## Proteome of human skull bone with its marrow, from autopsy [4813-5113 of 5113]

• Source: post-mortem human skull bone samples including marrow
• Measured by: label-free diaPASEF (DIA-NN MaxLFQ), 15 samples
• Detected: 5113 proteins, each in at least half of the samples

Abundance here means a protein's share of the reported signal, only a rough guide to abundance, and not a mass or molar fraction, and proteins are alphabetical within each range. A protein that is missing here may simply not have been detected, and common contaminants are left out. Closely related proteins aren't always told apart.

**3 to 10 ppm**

| Symbol | Description |
| --- | --- |
| AAMP | Angio-associated migratory cell protein |
| ABCA1 | Phospholipid-transporting ATPase ABCA1 |
| ABCC4 | ATP-binding cassette sub-family C member 4 |
| ACACB | Acetyl-CoA carboxylase 2 |
| ACOX3 | Peroxisomal acyl-coenzyme A oxidase 3 |
| ACP5 | Tartrate-resistant acid phosphatase type 5 |
| AFG2B | ATPase family gene 2 protein homolog B |
| AGFG2 | Arf-GAP domain and FG repeat-containing protein 2 |
| AGTPBP1 | Cytosolic carboxypeptidase 1 |
| ALDOB | Fructose-bisphosphate aldolase B |
| ALG3 | Dol-P-Man:Man(5)GlcNAc(2)-PP-Dol alpha-1,3-mannosyltransferase |
| ANAPC1 | Anaphase-promoting complex subunit 1 |
| ANAPC5 | Anaphase-promoting complex subunit 5 |
| ANKHD1 | Ankyrin repeat and KH domain-containing protein 1 |
| ANO5 | Anoctamin-5 |
| ANTXR2 | Anthrax toxin receptor 2 |
| AP3M2 | AP-3 complex subunit mu-2 |
| AP5Z1 | AP-5 complex subunit zeta-1 |
| ARID2 | AT-rich interactive domain-containing protein 2 |
| ARPIN | Arpin |
| ASF1A | Histone chaperone ASF1A |
| ATL1 | Atlastin-1 |
| ATP1B2 | Sodium/potassium-transporting ATPase subunit beta-2 |
| ATP7A | Copper-transporting ATPase 1 |
| ATP8B4 | Probable phospholipid-transporting ATPase IM |
| ATP9A | Probable phospholipid-transporting ATPase IIA |
| ATRX | Transcriptional regulator ATRX |
| AURKB | Aurora kinase B |
| B3GALT6 | Beta-1,3-galactosyltransferase 6 |
| BABAM2 | BRISC and BRCA1-A complex member 2 |
| BCL10 | B-cell lymphoma/leukemia 10 |
| BIRC2 | Baculoviral IAP repeat-containing protein 2 |
| BRD1 | Bromodomain-containing protein 1 |
| BTD | Biotinidase |
| BYSL | Bystin |
| C11orf98 | Uncharacterized protein C11orf98 |
| C8orf82 | UPF0598 protein C8orf82 |
| CAMK1 | Calcium/calmodulin-dependent protein kinase type 1 |
| CARD6 | Caspase recruitment domain-containing protein 6 |
| CARD9 | Caspase recruitment domain-containing protein 9 |
| CASP10 | Caspase-10 |
| CCDC91 | Coiled-coil domain-containing protein 91 |
| CCDC97 | Coiled-coil domain-containing protein 97 |
| CERS6 | Ceramide synthase 6 |
| CETN3 | Centrin-3 |
| CHCHD1 | Small ribosomal subunit protein mS37 |
| CIAO3 | Cytosolic iron-sulfur assembly component 3 |
| CKS2 | Cyclin-dependent kinases regulatory subunit 2 |
| CLCC1 | Chloride channel CLIC-like protein 1 |
| CLP1 | Polyribonucleotide 5'-hydroxyl-kinase Clp1 |
| CNDP1 | Beta-Ala-His dipeptidase |
| CNOT6L | CCR4-NOT transcription complex subunit 6-like |
| COG2 | Conserved oligomeric Golgi complex subunit 2 |
| COIL | Coilin |
| COMMD7 | COMM domain-containing protein 7 |
| COPZ2 | Coatomer subunit zeta-2 |
| COQ7 | NADPH-dependent 3-demethoxyubiquinone 3-hydroxylase, mitochondrial |
| CPSF4 | Cleavage and polyadenylation specificity factor subunit 4 |
| CRBN | Protein cereblon |
| CSGALNACT2 | Chondroitin sulfate N-acetylgalactosaminyltransferase 2 |
| CSNK1G3 | Casein kinase I isoform gamma-3 |
| CSTF2/CSTF2T | Cleavage stimulation factor subunit 2 |
| CWC27 | Spliceosome-associated protein CWC27 homolog |
| CXCR2 | C-X-C chemokine receptor type 2 |
| CYB5R2 | NADH-cytochrome b5 reductase 2 |
| CYP2S1 | Cytochrome P450 2S1 |
| DAXX | Death domain-associated protein 6 |
| DCAF1 | DDB1- and CUL4-associated factor 1 |
| DCLK1 | Serine/threonine-protein kinase DCLK1 |
| DHX34 | Probable ATP-dependent RNA helicase DHX34 |
| DHX40 | Probable ATP-dependent RNA helicase DHX40 |
| DIP2B | Disco-interacting protein 2 homolog B |
| DOCK7 | Dedicator of cytokinesis protein 7 |
| DYM | Dymeclin |
| ECHDC2 | Enoyl-CoA hydratase domain-containing protein 2, mitochondrial |
| EGFL7 | Epidermal growth factor-like protein 7 |
| EGLN1 | Egl nine homolog 1 |
| EIF2AK4 | eIF-2-alpha kinase GCN2 |
| ELOVL1 | Very long chain fatty acid elongase 1 |
| ELP5 | Elongator complex protein 5 |
| EMC4 | ER membrane protein complex subunit 4 |
| EMG1 | Ribosomal RNA small subunit methyltransferase NEP1 |
| EMILIN2 | EMILIN-2 |
| ETV6 | Transcription factor ETV6 |
| EXOC6B | Exocyst complex component 6B |
| EXOSC3 | Exosome complex component RRP40 |
| EXOSC5 | Exosome complex component RRP46 |
| FAAH | Fatty-acid amide hydrolase 1 |
| FCN2 | Ficolin-2 |
| FGD2 | FYVE, RhoGEF and PH domain-containing protein 2 |
| FGD4 | FYVE, RhoGEF and PH domain-containing protein 4 |
| FKBP7 | Peptidyl-prolyl cis-trans isomerase FKBP7 |
| FMNL3 | Formin-like protein 3 |
| FNBP4 | Formin-binding protein 4 |
| FRG1 | Protein FRG1 |
| FYB1 | FYN-binding protein 1 |
| FYTTD1 | UAP56-interacting factor |
| GALNT6 | Polypeptide N-acetylgalactosaminyltransferase 6 |
| GDAP2 | Ganglioside-induced differentiation-associated protein 2 |
| GFM2 | Ribosome-releasing factor 2, mitochondrial |
| GLMN | Glomulin |
| GNG7 | Guanine nucleotide-binding protein G(I)/G(S)/G(O) subunit gamma-7 |
| GON7 | EKC/KEOPS complex subunit GON7 |
| GOPC | Golgi-associated PDZ and coiled-coil motif-containing protein |
| GPAT3 | Glycerol-3-phosphate acyltransferase 3 |
| GPCPD1 | Glycerophosphocholine phosphodiesterase GPCPD1 |
| GPX8 | Probable glutathione peroxidase 8 |
| GSDME | Gasdermin-E |
| GSK3A | Glycogen synthase kinase-3 alpha |
| GXYLT1 | Glucoside xylosyltransferase 1 |
| HACL1 | 2-hydroxyacyl-CoA lyase 1 |
| HEMK2 | Methyltransferase HEMK2 |
| HGFAC | Hepatocyte growth factor activator serine protease |
| HMGN4 | High mobility group nucleosome-binding domain-containing protein 4 |
| HMGN5 | High mobility group nucleosome-binding domain-containing protein 5 |
| HPGDS | Hematopoietic prostaglandin D synthase |
| HSPA12B | Heat shock 70 kDa protein 12B |
| ICMT | Protein-S-isoprenylcysteine O-methyltransferase |
| IGHMBP2 | DNA-binding protein SMUBP-2 |
| IMP3 | U3 small nucleolar ribonucleoprotein protein IMP3 |
| INTS2 | Integrator complex subunit 2 |
| INTS5 | Integrator complex subunit 5 |
| INTS7 | Integrator complex subunit 7 |
| IP6K1 | Inositol hexakisphosphate kinase 1 |
| IRAK1 | Interleukin-1 receptor-associated kinase 1 |
| IREB2 | Iron-responsive element-binding protein 2 |
| JAGN1 | Protein jagunal homolog 1 |
| JAK2 | Tyrosine-protein kinase JAK2 |
| JAML | Junctional adhesion molecule-like |
| JUP | Junction plakoglobin |
| KANK3 | KN motif and ankyrin repeat domain-containing protein 3 |
| KAT7 | Histone acetyltransferase KAT7 |
| KIN | DNA/RNA-binding protein KIN17 |
| LEMD3 | Inner nuclear membrane protein Man1 |
| LEPR | Leptin receptor |
| LIG4 | DNA ligase 4 |
| LONP2 | Lon protease homolog 2, peroxisomal |
| LRRC14 | Leucine-rich repeat-containing protein 14 |
| LSM14B | Protein LSM14 homolog B |
| LTB4R | Leukotriene B4 receptor 1 |
| MAGED2 | Melanoma-associated antigen D2 |
| MAN1A2 | Mannosyl-oligosaccharide 1,2-alpha-mannosidase IB |
| MAP2 | Microtubule-associated protein 2 |
| MAP2K4 | Dual specificity mitogen-activated protein kinase kinase 4 |
| MAP3K7 | Mitogen-activated protein kinase kinase kinase 7 |
| MBD3 | Methyl-CpG-binding domain protein 3 |
| MCAT | Malonyl-CoA-acyl carrier protein transacylase, mitochondrial |
| MCTP2 | Multiple C2 and transmembrane domain-containing protein 2 |
| MCUR1 | Mitochondrial calcium uniporter regulator 1 |
| MEAK7 | MTOR-associated protein MEAK7 |
| MED30 | Mediator of RNA polymerase II transcription subunit 30 |
| MED6 | Mediator of RNA polymerase II transcription subunit 6 |
| MFN1 | Mitofusin-1 |
| MICU2 | Calcium uptake protein 2, mitochondrial |
| MIS12 | Protein MIS12 homolog |
| MMAA | Methylmalonic aciduria type A protein, mitochondrial |
| MOV10 | Helicase MOV-10 |
| MRM3 | rRNA methyltransferase 3, mitochondrial |
| MRPL20 | Large ribosomal subunit protein bL20m |
| MRPL3 | Large ribosomal subunit protein uL3m |
| MRPS18A | Large ribosomal subunit protein mL66 |
| MTARC2 | Mitochondrial amidoxime reducing component 2 |
| MTFR1L | Mitochondrial fission regulator 1-like |
| MTHFS | 5-formyltetrahydrofolate cyclo-ligase |
| MTIF2 | Translation initiation factor IF-2, mitochondrial |
| MZT2B/MZT2A | Mitotic-spindle organizing protein 2B |
| NCAPD3 | Condensin-2 complex subunit D3 |
| NCDN | Neurochondrin |
| NCOA4 | Nuclear receptor coactivator 4 |
| NDUFA11 | NADH dehydrogenase [ubiquinone] 1 alpha subcomplex subunit 11 |
| NDUFAF4 | NADH dehydrogenase [ubiquinone] 1 alpha subcomplex assembly factor 4 |
| NFATC2IP | NFATC2-interacting protein |
| NGFR | Tumor necrosis factor receptor superfamily member 16 |
| NHSL2 | NHS-like protein 2 |
| NOL11 | Nucleolar protein 11 |
| NSMAF | Protein FAN |
| NUF2 | Kinetochore protein Nuf2 |
| NXN | Nucleoredoxin |
| OPLAH | 5-oxoprolinase |
| ORC3 | Origin recognition complex subunit 3 |
| PACS2 | Phosphofurin acidic cluster sorting protein 2 |
| PAK1IP1 | p21-activated protein kinase-interacting protein 1 |
| PALD1 | Paladin |
| PARG | Poly(ADP-ribose) glycohydrolase |
| PCDH7 | Protocadherin-7 |
| PCID2 | PCI domain-containing protein 2 |
| PELP1 | Proline-, glutamic acid- and leucine-rich protein 1 |
| PEX14 | Peroxisomal membrane protein PEX14 |
| PICK1 | PRKCA-binding protein |
| PIGR | Polymeric immunoglobulin receptor |
| PKP2 | Plakophilin-2 |
| PLA2G15 | Lysosomal phospholipase A and acyltransferase |
| PLCL2 | Inactive phospholipase C-like protein 2 |
| PLOD2 | Procollagen-lysine,2-oxoglutarate 5-dioxygenase 2 |
| PLXND1 | Plexin-D1 |
| POLG2 | DNA polymerase subunit gamma-2 |
| PPP1R14B | Protein phosphatase 1 regulatory subunit 14B |
| PPP2R5C/PPP2R5D | Serine/threonine-protein phosphatase 2A 56 kDa regulatory subunit gamma isoform |
| PRORP | Mitochondrial ribonuclease P catalytic subunit |
| PSMG3 | Proteasome assembly chaperone 3 |
| PTDSS1 | Phosphatidylserine synthase 1 |
| PTPMT1 | Phosphatidylglycerophosphatase and protein-tyrosine phosphatase 1 |
| PXK | PX domain-containing protein kinase-like protein |
| QRICH1 | Transcriptional regulator QRICH1 |
| RAB22A | Ras-related protein Rab-22A |
| RAB34 | Ras-related protein Rab-34 |
| RABEP2 | Rab GTPase-binding effector protein 2 |
| RASGRP4 | RAS guanyl-releasing protein 4 |
| RELCH | RAB11-binding protein RELCH |
| RIF1 | Telomere-associated protein RIF1 |
| RMND1 | Required for meiotic nuclear division protein 1 homolog |
| RNGTT | mRNA-capping enzyme |
| RSBN1 | Lysine-specific demethylase 9 |
| SAAL1 | Protein SAAL1 |
| SAMD9L | Sterile alpha motif domain-containing protein 9-like |
| SAP30BP | SAP30-binding protein |
| SBNO1 | Protein strawberry notch homolog 1 |
| SDSL | Serine dehydratase-like |
| SEMA7A | Semaphorin-7A |
| SEPSECS | O-phosphoseryl-tRNA(Sec) selenium transferase |
| SEPTIN10 | Septin-10 |
| SIDT2 | SID1 transmembrane family member 2 |
| SLC25A21 | Mitochondrial 2-oxodicarboxylate carrier |
| SLC35B2 | Adenosine 3'-phospho 5'-phosphosulfate transporter 1 |
| SLC41A3 | Solute carrier family 41 member 3 |
| SLC4A2 | Anion exchange protein 2 |
| SMC5 | Structural maintenance of chromosomes protein 5 |
| SMIM7 | Small integral membrane protein 7 |
| SOWAHD | Ankyrin repeat domain-containing protein SOWAHD |
| SP110 | Sp110 nuclear body protein |
| SPAG7 | Sperm-associated antigen 7 |
| SPATA20 | Spermatogenesis-associated protein 20 |
| SPECC1L | Cytospin-A |
| SPOUT1 | 28S rRNA (uridine-N(3))-methyltransferase |
| SRA1 | Steroid receptor RNA activator 1 |
| SREK1 | Splicing regulatory glutamine/lysine-rich protein 1 |
| SRPK2 | SRSF protein kinase 2 |
| SSU72 | RNA polymerase II subunit A C-terminal domain phosphatase SSU72 |
| STAM2 | Signal transducing adapter molecule 2 |
| STARD5 | StAR-related lipid transfer protein 5 |
| STX16 | Syntaxin-16 |
| SURF1 | Surfeit locus protein 1 |
| TAF5 | Transcription initiation factor TFIID subunit 5 |
| TASOR | Protein TASOR |
| TATDN1 | Deoxyribonuclease TATDN1 |
| TCN2 | Transcobalamin-2 |
| TEX2 | Testis-expressed protein 2 |
| TGFB2 | Transforming growth factor beta-2 proprotein |
| THAP11 | THAP domain-containing protein 11 |
| THOC1 | THO complex subunit 1 |
| THUMPD3 | tRNA (guanine(6)-N(2))-methyltransferase THUMP3 |
| TIMMDC1 | Complex I assembly factor TIMMDC1, mitochondrial |
| TLE3/TLE4 | Transducin-like enhancer protein 3 |
| TLR2 | Toll-like receptor 2 |
| TMC8 | Transmembrane channel-like protein 8 |
| TMED8 | Protein TMED8 |
| TMEM120A | Transmembrane protein 120A |
| TPRG1L | Tumor protein p63-regulated gene 1-like protein |
| TPST2 | Protein-tyrosine sulfotransferase 2 |
| TRAFD1 | TRAF-type zinc finger domain-containing protein 1 |
| TRIM38 | E3 ubiquitin-protein ligase TRIM38 |
| TRIM47 | E3 ubiquitin-protein ligase TRIM47 |
| TRIM5 | Tripartite motif-containing protein 5 |
| TRIM56 | E3 ubiquitin-protein ligase TRIM56 |
| TRPV2 | Transient receptor potential cation channel subfamily V member 2 |
| TTC19 | Tetratricopeptide repeat protein 19, mitochondrial |
| TXLNG | Gamma-taxilin |
| TYK2 | Non-receptor tyrosine-protein kinase TYK2 |
| UNC45B | Protein unc-45 homolog B |
| USP19 | Ubiquitin carboxyl-terminal hydrolase 19 |
| UTP3 | Something about silencing protein 10 |
| VCPIP1 | Deubiquitinating protein VCPIP1 |
| VEZT | Vezatin |
| VPS37A | Vacuolar protein sorting-associated protein 37A |
| VPS37B | Vacuolar protein sorting-associated protein 37B |
| VPS50 | Syndetin |
| WARS2 | Tryptophan--tRNA ligase, mitochondrial |
| WDFY4 | WD repeat- and FYVE domain-containing protein 4 |
| XPO4 | Exportin-4 |
| XPO6 | Exportin-6 |
| YBX1 | Y-box-binding protein 1 |
| ZBTB8OS | Protein archease |
| ZC3H7B | Zinc finger CCCH domain-containing protein 7B |
| ZCCHC3 | Zinc finger CCHC domain-containing protein 3 |
| ZMIZ1 | Zinc finger MIZ domain-containing protein 1 |
| ZRANB2 | Zinc finger Ran-binding domain-containing protein 2 |
| ZSWIM8 | Zinc finger SWIM domain-containing protein 8 |

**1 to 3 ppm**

| Gene name | Description |
| --- | --- |
| ACAD10 | Acyl-CoA dehydrogenase family member 10 |
| AP5B1 | AP-5 complex subunit beta-1 |
| BMX | Cytoplasmic tyrosine-protein kinase BMX |
| CSTF2T | Cleavage stimulation factor subunit 2 tau variant |
| DNTTIP2 | Deoxynucleotidyltransferase terminal-interacting protein 2 |
| GTF2H1 | General transcription factor IIH subunit 1 |
| ICAM2 | Intercellular adhesion molecule 2 |
| IGHV2-5 | Immunoglobulin heavy variable 2-5 |
| MED14 | Mediator of RNA polymerase II transcription subunit 14 |
| MRPS21 | Small ribosomal subunit protein bS21m |
| NSL1 | Kinetochore-associated protein NSL1 homolog |
| PARP16 | Protein mono-ADP-ribosyltransferase PARP16 |
| TJAP1 | Tight junction-associated protein 1 |
| TSC22D1 | TSC22 domain family protein 1 |